galM, Aldose 1-epimerase, Staphylococcus aureus

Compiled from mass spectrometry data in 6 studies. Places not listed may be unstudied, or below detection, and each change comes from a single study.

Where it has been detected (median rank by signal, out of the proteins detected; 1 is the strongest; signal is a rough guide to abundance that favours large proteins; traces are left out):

* cultured cells — no. 640 of 1200 (5 studies, 440 to 1100)

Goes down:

* growth in milk vs growth on BHI [Staphylococcus aureus JE2 (MRSA) cultures grown on agar]: quantified only in BHI (n=5)
* growth in milk vs growth on bovine serum [Staphylococcus aureus JE2 (MRSA) cultures grown on agar]: quantified only in Serum (n=5)